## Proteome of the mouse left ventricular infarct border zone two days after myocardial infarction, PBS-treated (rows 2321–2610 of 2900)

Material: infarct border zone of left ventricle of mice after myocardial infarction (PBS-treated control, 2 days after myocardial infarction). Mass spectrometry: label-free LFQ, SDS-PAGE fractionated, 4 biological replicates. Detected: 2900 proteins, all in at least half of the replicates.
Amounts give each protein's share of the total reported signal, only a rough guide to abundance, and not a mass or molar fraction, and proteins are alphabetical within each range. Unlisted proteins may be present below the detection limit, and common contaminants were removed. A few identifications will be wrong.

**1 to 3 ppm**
- 1600014C10Rik
- Abhd16a
- Agt
- Akr1b7
- Aldh16a1
- Ap2s1
- Apex1
- Apob
- Arih1
- Armc10
- Arpc1b
- Arpp19
- Art1
- Atp6v1c1
- Bag1
- Bicd2
- Cars1
- Cbx3
- Ccdc150
- Cd34
- Cdk5
- Ciao2b
- Cnn3
- Commd3
- Commd5
- Commd9
- Cox11
- Creg1
- Csnk2b
- Ctsz
- Cyct
- Dars2
- Dctn4
- Dcun1d1
- Dhrs7b
- Dhx15
- Dnajb11
- Dnajc7
- Dnm3
- Dtd1
- Echdc1
- Eif2a
- Eif2b1
- Emc8
- Epn3
- F11r
- Flot1
- Flot2
- G3bp2
- Galk2
- Gatb
- Gbp4
- Gclc
- Gclm
- Gdpd1
- Gga1
- Gltp
- Gm382
- Gnpda1
- Golga4
- Gphn
- Gpihbp1
- Guf1
- H2-Ab1
- Hars2
- Hbb-bs
- Hdgf
- Herc4
- Hgs
- Hnmt
- Hnrnpdl
- Hnrnph3
- Hsd17b12
- Htatip2
- Icam1
- Ipo9
- Irgm1
- Itgb2
- Itm2b
- Lbr
- Lgalsl
- Lgmn
- Lmf1
- Lrrc20
- Lrriq4
- Lsm12
- Lsm5
- Lztfl1
- Map7d1
- Mapk9
- Mbl2
- Mcl1
- Mcu
- Mesd
- Mettl26
- Mrpl20
- Myg1
- Nasp
- Nedd4l
- Nenf
- Nkpd1
- Nt5c
- Nt5c1a
- Nudt16
- Nudt3
- Ogfr
- Optn
- Osgep
- Otud6b
- Oxa1l
- Pabpn1
- Paip1
- Palm
- Pcdh1
- Pfkfb2
- Pik3r1
- Plod3
- Polr2h
- Ppp1r13l
- Prkab2
- Prnp
- Prph
- Prps1l1
- Prxl2a
- Psmb8
- Psmb9
- Psme3
- Ptges3
- Pxdn
- Pycr3
- Rab35
- Rap1gds1
- Rer1
- Rhog
- Rmnd1
- Rnaset2
- Rnf14
- Rock2
- Rpl37a
- Rraga/Rragb
- Sae1
- Safb
- Scfd1
- Scly
- Sdhaf3
- Sec61a1
- Smyd5
- Snapin
- Snrpb2
- Snx12
- Stk39
- Stmn1
- Stt3b
- Stub1
- Stx8
- Stxbp3
- Syngr1
- Tgfb1i1
- Tgfbr2
- Thtpa
- Tmed1
- Tmed5
- Tmed9
- Tmem160
- Tmem161a
- Tmem177
- Tmem33
- Tmod4
- Tns2
- Tomm34
- Tomm7
- Tprg1l
- Tsc22d1
- Tspo
- Txndc12
- Txndc5
- Txnrd3
- Uba6
- Ube2r2
- Unc45a
- Upf1
- Usp28
- Usp4
- Vps4b
- Vti1b
- Yars2
- Yes1/Src

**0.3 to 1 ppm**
- Abcc1
- Abhd12
- Agrn
- Akt2
- Ambp
- Amy1
- Atp6v1f
- Atr
- Bax
- Bnip1
- Carnmt1
- Cbr3
- Ccny
- Ccs
- Cdnf
- Chmp4b
- Chtop
- Ckap5
- Cmas
- Cnst
- Cog4
- Commd1
- Copg1
- Csdc2
- Cyfip1/Cyfip2
- Cyp2b10
- Dbnl
- Ddrgk1
- Dnajb6
- Dpy30
- FAM120A
- Filip1
- Fkbp8
- Fmo2
- Fntb
- Gaa
- Gbp7
- Gfer
- Gpsm1
- Gstm4
- Gstt2
- H2-K1/H2-D1
- Hax1
- Hk3
- Hpcal1
- Hspbp1
- Hypk
- Igkv4-57
- Ilvbl
- Ist1
- Itgav
- Itsn1
- Kctd12
- Khk
- Lifr
- Lsm7
- Mapre3
- Mia3
- Mlf2
- Mrs2
- Mthfs
- Mttp
- Naa10
- Ndufaf6
- Nectin2
- Nek7
- Nudt4
- Nup93
- Pgm3
- Pitpnb
- Plod1
- Pnpo
- Ppih
- Ppp1r2
- Ppp6r1
- Ppp6r3
- Prpsap1
- Psph
- Rab22a
- Rab4b
- Rbp4
- Rpl29
- Rrad
- RtcA
- Sbds
- Sdf2
- Sdsl
- Sfxn3
- Slc27a4
- Slc29a1
- Snx6
- Tkfc
- Tmem35a
- Trappc2
- Trappc6b
- Tsnax
- Ttc1
- Uap1l1
- Ube2v2
- Ubr4
- Uros
- Usp13
- Vcan